Homo sapiens SCY1-like protein 2 (SCYL2) (entries 1 to 209 of 627)

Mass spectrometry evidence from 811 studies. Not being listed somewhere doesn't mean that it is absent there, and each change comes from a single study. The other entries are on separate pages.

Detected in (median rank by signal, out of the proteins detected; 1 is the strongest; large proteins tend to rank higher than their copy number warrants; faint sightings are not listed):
- A549-ACE2 cells (Homo sapiens with Severe acute respiratory syndrome-related coronavirus)  no. 380 of 5700 (1 study)
- head and neck squamous cell carcinoma tumor  no. 630 of 9200 (1 study)
- blood platelets  no. 560 of 3200 (3 studies, 300 to 610)
- LM2 cells  no. 1000 of 7400 (1 study)
- KM12 cells  no. 960 of 5500 (2 studies, 820 to 1100)
- THP-1 macrophages (Homo sapiens with Vaccinia virus)  no. 1100 of 7200 (1 study)
- HaCaT cells (Homo sapiens with Human alphaherpesvirus 1)  no. 1000 of 5800 (1 study)
- cervical squamous cell carcinoma cells  no. 1200 of 6300 (1 study)
- GSC456 glioblastoma stem cells  no. 1200 of 7000 (1 study)
- RC-K8 cells  no. 1300 of 7800 (1 study)
- ovarian clear cell carcinoma cells  no. 1200 of 6100 (1 study)
- LGG275 astrocytoma cells  no. 1100 of 5300 (1 study)
- colorectal tumor  no. 1300 of 8000 (2 studies, 1200 to 1500)
- organotypic epidermis  no. 1300 of 6700 (1 study)
- MDA-MB-231-LM2 cells  no. 1200 of 5600 (1 study)
- MEL202 R625G-DEG cells  no. 1500 of 7900 (1 study)
- platelets  no. 950 of 3100 (5 studies, 650 to 1100)
- K029A cells  no. 1400 of 6600 (1 study)
- OCI-Ly1 cells  no. 1500 of 7900 (1 study)
- COR-L24 cells  no. 1600 of 8500 (1 study)
- SKOV3-IP1 cells  no. 1400 of 6300 (1 study)
- pheochromocytoma cells  no. 1100 of 3600 (1 study)
- fibroblasts (Homo sapiens with human cytomegalovirus)  no. 1500 of 6600 (1 study)
- NCI-H660 cells  no. 1800 of 9500 (1 study)
- MNT-1 cells  no. 1400 of 5800 (2 studies, 980 to 1800)
- LS180 cells  no. 2000 of 11000 (1 study)
- SEM cells  no. 1700 of 8100 (1 study)
- iPSC-derived astrocytes (Homo sapiens with JC polyomavirus)  no. 1600 of 7600 (1 study)
- fibroblasts (Homo sapiens with Murine respirovirus)  no. 1600 of 7300 (1 study)
- TIG-3 cells  no. 1600 of 6700 (1 study)
- HCCLM3 cells  no. 1500 of 5800 (1 study)
- D283 Med cells  no. 1900 of 9600 (1 study)
- KM12L4a cells  no. 1500 of 5600 (1 study)
- Ewing sarcoma cells  no. 1700 of 7300 (1 study)
- skin-derived mast cells  no. 1300 of 4100 (1 study)
- Huh-7 Lunet cells  no. 1000 of 2700 (1 study)
- A549-ACE2 cells (Homo sapiens with Severe acute respiratory syndrome coronavirus 2)  no. 1500 of 5700 (3 studies, 380 to 3100)
- MCF7 and T47D cells  no. 1700 of 7400 (1 study)
- Hs 578T cells  no. 1500 of 5500 (1 study)
- iPSC-derived neural cells  no. 1900 of 8300 (1 study)
- skull  no. 1200 of 3300 (1 study)
- foreskin fibroblasts  no. 1800 of 7200 (1 study)
- osteoblasts  no. 1700 of 7100 (1 study)
- NCI-H929 cells  no. 1900 of 8500 (1 study)
- HEL cells  no. 1600 of 5500 (1 study)
- HEK293 Flp-In cells  no. 2000 of 8400 (1 study)
- HFFF2 cells (Homo sapiens with Human betaherpesvirus 5)  no. 1800 of 6800 (1 study)
- Huh7 cells (Homo sapiens with SARS coronavirus)  no. 1700 of 6500 (1 study)
- TT cells  no. 1900 of 8100 (1 study)
- placenta barrier model  no. 1800 of 7000 (1 study)
- NUGC-4 cells  no. 1100 of 2300 (1 study)
- NCI-H1568 cells  no. 1900 of 7200 (1 study)
- HPAC cells  no. 1700 of 6100 (1 study)
- T-ALL cells  no. 1900 of 7500 (1 study)
- iPSC-derived endothelial cells  no. 1800 of 6700 (1 study)
- glioma stem cells  no. 1900 of 7000 (3 studies, 1200 to 2900)
- urothelial tumoroids  no. 1400 of 3800 (1 study)
- A549-ACE2 cells  no. 1700 of 5700 (3 studies, 360 to 2900)
- embryoid bodies  no. 1900 of 7200 (1 study)
- meninges  no. 1300 of 3100 (1 study)
- bone marrow plasma cells  no. 1800 of 5900 (1 study)
- HMy2.C1R cells  no. 2100 of 7700 (1 study)
- bone marrow mesenchymal stem cells  no. 2000 of 7100 (1 study)
- iPSC-derived neuronal cells  no. 2100 of 7600 (1 study)
- Ramos cells  no. 1900 of 6600 (3 studies, 1800 to 2300)
- HFFF-TERT fibroblasts  no. 2000 of 6900 (2 studies, 1600 to 2300)
- NALM-6 cells  no. 2200 of 8100 (1 study)
- HFFF-TERT fibroblasts (Homo sapiens with Vaccinia virus)  no. 2000 of 6900 (2 studies, 1600 to 2400)
- stem cell-derived cardiomyocyte aggregates  no. 1500 of 4000 (1 study)
- A673 cells  no. 1900 of 5900 (2 studies, 1700 to 2000)
- T24 cells  no. 2200 of 7700 (2 studies, 2000 to 2400)
- LNCaP AI cells  no. 2000 of 6700 (1 study)
- induced pluripotent stem cells  no. 2200 of 7700 (15 studies, middle half 2000 to 2700)
- CD4+CCR6+ T cells  no. 1800 of 5000 (1 study)
- HFE145 cells  no. 1200 of 2400 (1 study)
- hTERT RPE-1 cells  no. 2200 of 7800 (2 studies, 1700 to 2800)
- urothelial tumor cells  no. 1500 of 3700 (1 study)
- 1321N1 cells  no. 2600 of 11000 (1 study)
- SK-MEL-28 cells  no. 2600 of 11000 (1 study)
- BT-474 cells  no. 2000 of 5800 (4 studies, 670 to 2900)
- RKO cells  no. 1900 of 5600 (8 studies, middle half 1900 to 2100)
- neural stem cells  no. 2300 of 8400 (2 studies, 2100 to 2600)
- SCC13 cells  no. 1700 of 4400 (1 study)
- peripheral blood mononuclear cells  no. 2000 of 6100 (4 studies, 870 to 3300)
- iPSC-derived retinal pigment epithelium  no. 2300 of 7600 (1 study)
- MelJuSo cells  no. 2100 of 6700 (1 study)
- embryonic stem cells  no. 2200 of 7200 (5 studies, 1500 to 3100)
- SK-BR-3 cells  no. 2000 of 5700 (2 studies, 810 to 3100)
- glioblastoma cells  no. 2200 of 7200 (3 studies, 2200 to 2800)
- prostate cancer organoids  no. 2200 of 7100 (1 study)
- Calu-3 cells (Homo sapiens with Severe acute respiratory syndrome coronavirus 2)  no. 2300 of 7400 (4 studies, 1300 to 2700)
- osteosarcoma cells  no. 2200 of 7100 (1 study)
- kidney tubular epithelial cells  no. 2600 of 9200 (1 study)
- MKN45 cells  no. 1300 of 2400 (1 study)
- TEX cells  no. 2200 of 6800 (1 study)
- OV81.2 cells  no. 2300 of 7200 (1 study)
- GP2d cells  no. 2100 of 6200 (1 study)
- A549 cells (Homo sapiens with Influenza A virus)  no. 2300 of 7100 (4 studies, 2000 to 2500)
- Huh7 cells (Homo sapiens with MERS coronavirus)  no. 2300 of 6900 (1 study)
- giant cell tumor of bone cells  no. 2300 of 7000 (1 study)
- trophoblast stem cells  no. 2000 of 5200 (2 studies, 1400 to 2500)
- CHME3 cells  no. 1700 of 3800 (1 study)
- cultured breast cell line  no. 2300 of 6900 (1 study)
- Ishikawa cells  no. 2000 of 5400 (2 studies, 2000 to 2100)
- HT-29 cells  no. 2500 of 8300 (4 studies, 1700 to 2800)
- Flp-In 293 cells  no. 2400 of 7700 (1 study)
- MCF10A cells  no. 2300 of 6800 (6 studies, 520 to 3300)
- Huh7 cells  no. 2400 of 7400 (9 studies, middle half 2100 to 3200)
- HL-60 cells  no. 2100 of 5600 (2 studies, 2000 to 2200)
- intestinal epithelial cell monolayers  no. 2100 of 5500 (1 study)
- MM.1S cells  no. 2200 of 6100 (6 studies, 1400 to 3100)
- peripheral blood leukocytes  no. 1800 of 4100 (1 study)
- SaOS-2 cells  no. 2400 of 7000 (1 study)
- mesenchymal stem cells  no. 2400 of 6900 (2 studies, 2100 to 2600)
- induced neurons  no. 2200 of 5900 (5 studies, 1600 to 2900)
- HFFF-TERT fibroblasts (Homo sapiens with Human betaherpesvirus 5)  no. 2400 of 7000 (2 studies, 1800 to 3000)
- KM12C cells  no. 2400 of 6800 (1 study)
- T47D cells  no. 1900 of 4300 (8 studies, middle half 1700 to 2000)
- HaCaT cells  no. 2400 of 7100 (4 studies, 960 to 2600)
- MDA-MB-468 cells  no. 2300 of 6200 (4 studies, 960 to 2600)
- glioblastoma stem cells  no. 1700 of 3400 (1 study)
- white matter  no. 2400 of 6900 (1 study)
- bronchial epithelial cells (Homo sapiens with Severe acute respiratory syndrome coronavirus 2)  no. 2100 of 5400 (1 study)
- T-REx-293 cells  no. 2400 of 7100 (2 studies, 2100 to 2700)
- stem cell-derived cerebral organoids  no. 2200 of 5600 (1 study)
- diffuse intrinsic pontine glioma cells  no. 1900 of 4100 (1 study)
- Calu-3 cells  no. 2500 of 7400 (2 studies, 2300 to 2700)
- prefrontal cortex  no. 2700 of 8500 (1 study)
- EBC-1 cells  no. 2500 of 7100 (1 study)
- GAMG cells  no. 2400 of 7000 (2 studies, 2400 to 2500)
- HLE-B3 cells  no. 2000 of 4600 (1 study)
- iPSC-derived neurons  no. 2400 of 6800 (6 studies, 1500 to 3000)
- lymphoma cell lines  no. 2800 of 9100 (1 study)
- A549-hACE2 cells (Homo sapiens with Severe acute respiratory syndrome coronavirus 2)  no. 2400 of 6700 (1 study)
- UPMD2 cells  no. 1700 of 3200 (1 study)
- cardiac organoids  no. 2100 of 5200 (2 studies, 1900 to 2400)
- breast tumor  no. 2400 of 6700 (1 study)
- bronchial epithelial cells (Homo sapiens with Severe acute respiratory syndrome-related coronavirus)  no. 2200 of 5400 (1 study)
- MEG-01 cells  no. 2500 of 7300 (2 studies, 2000 to 3100)
- A549-hACE2 cells  no. 2400 of 6700 (1 study)
- HFFF2 cells  no. 2400 of 6700 (1 study)
- LS1034 cells  no. 2700 of 7900 (1 study)
- midbrain organoids  no. 2400 of 6300 (1 study)
- A1847 cells  no. 2000 of 4400 (1 study)
- colorectal cancer organoids  no. 2400 of 6300 (2 studies, 2200 to 2600)
- lentoid bodies  no. 2800 of 8700 (1 study)
- A549 cells  no. 2500 of 7100 (20 studies, middle half 2200 to 2800)
- OVCAR-8 cells  no. 2400 of 6300 (2 studies, 2000 to 2800)
- hepatic stellate cells  no. 2400 of 6400 (1 study)
- cerebral organoids  no. 2600 of 7200 (4 studies, 1200 to 3500)
- HEK293A cells  no. 2000 of 4400 (1 study)
- SNU-C5 cells (Homo sapiens with Escherichia coli)  no. 2900 of 9100 (1 study)
- iPS cells  no. 2600 of 7100 (2 studies, 2400 to 2700)
- HUVEC  no. 2400 of 6500 (5 studies, 2000 to 3700)
- MRC-5 cells  no. 1800 of 3500 (1 study)
- SW1463 cells  no. 2800 of 8600 (1 study)
- pancreatic duct-like organoids  no. 2200 of 5200 (2 studies, 2000 to 2400)
- PC-3 cells  no. 2300 of 5800 (10 studies, middle half 2000 to 2500)
- Panc 10.05 cells  no. 2300 of 5500 (1 study)
- ARPE-19 cells  no. 2500 of 6600 (2 studies, 2100 to 2900)
- kidney tubulointerstitium  no. 2500 of 6800 (1 study)
- iPSC-derived cardiomyocyte differentiation culture  no. 2000 of 4400 (1 study)
- iPSC-derived cortical neurons  no. 2300 of 5500 (2 studies, 1300 to 3300)
- AML cells  no. 2300 of 5800 (4 studies, 1000 to 4000)
- MCF-7 cells  no. 2500 of 6400 (19 studies, middle half 2000 to 2700)
- Jurkat cells  no. 2500 of 6700 (12 studies, middle half 2300 to 3000)
- lung microvascular endothelial cells  no. 2100 of 4600 (1 study)
- HAP1 cells  no. 2600 of 7100 (11 studies, middle half 2100 to 3100)
- cortical organoids  no. 2200 of 4900 (4 studies, 2000 to 2600)
- K562 cells  no. 2400 of 6200 (19 studies, middle half 1800 to 2900)
- myoblasts  no. 1800 of 3400 (1 study)
- dermal microvascular endothelial cells  no. 2500 of 6700 (2 studies, 1700 to 3400)
- HCT116 cells  no. 2400 of 6100 (22 studies, middle half 1900 to 2900)
- myoblasts (Homo sapiens with Zika virus)  no. 1800 of 3300 (1 study)
- DLD-1 cells  no. 2500 of 6600 (5 studies, 2300 to 3400)
- SK-MEL-147 cells  no. 2800 of 8000 (1 study)
- KM12SM cells  no. 2600 of 6700 (1 study)
- iPSC-derived cardiomyocytes  no. 2500 of 6100 (6 studies, 1400 to 3700)
- neural progenitor cells  no. 2700 of 7300 (3 studies, 2600 to 3400)
- SW480 cells  no. 2700 of 7400 (6 studies, 2100 to 4400)
- SNU-423 cells  no. 2600 of 6600 (1 study)
- kidney  no. 2100 of 4500 (3 studies, 2000 to 2400)
- VCaP cells  no. 2500 of 6300 (2 studies)
- PSN1 cells  no. 3000 of 8900 (1 study)
- SCaBER cells  no. 2300 of 5400 (1 study)
- bronchial epithelial cells  no. 2200 of 4600 (2 studies, 2100 to 2200)
- pleura  no. 2400 of 5500 (1 study)
- 293T cells  no. 2800 of 7600 (1 study)
- SUM159PT cells  no. 2400 of 5600 (5 studies, 1000 to 3600)
- Caco-2 cells  no. 2300 of 5200 (5 studies, 1500 to 2700)
- 293T cells (Homo sapiens with Severe acute respiratory syndrome coronavirus 2)  no. 2800 of 7600 (1 study)
- left ventricle  no. 2600 of 6700 (2 studies, 2100 to 3100)
- esophagus  no. 2500 of 6000 (1 study)
- skin fibroblasts  no. 2200 of 4400 (5 studies, 1400 to 4700)
- colon goblet cells  no. 2700 of 6800 (1 study)
- dermal lymphatic endothelial cells  no. 2200 of 4600 (1 study)
- AC16 cells  no. 2600 of 6500 (2 studies, 2100 to 3200)
- PANC-1 cells  no. 2800 of 7200 (4 studies, 2000 to 3400)
- A549 cells (Homo sapiens with Severe acute respiratory syndrome coronavirus 2)  no. 2200 of 4500 (3 studies, 2000 to 3600)
- BLM cells  no. 2900 of 7700 (1 study)
- Ewing sarcoma xenograft tumors (Homo sapiens with Mus musculus)  no. 2400 of 5600 (1 study)
- EA.hy926 cells  no. 2900 of 7900 (2 studies)
- WM239A cells  no. 2800 of 7200 (1 study)
- lung  no. 2800 of 7300 (4 studies, 2100 to 3900)
- A549 cells (Homo sapiens with Influenza B virus)  no. 2400 of 5300 (1 study)
- LM3 cells  no. 2400 of 5300 (1 study)
- UT-7 cells  no. 2500 of 5900 (1 study)
- pancreatic cancer cells  no. 2800 of 7000 (2 studies, 2700 to 2800)
- SH-SY5Y cells  no. 2900 of 7500 (13 studies, middle half 2100 to 3100)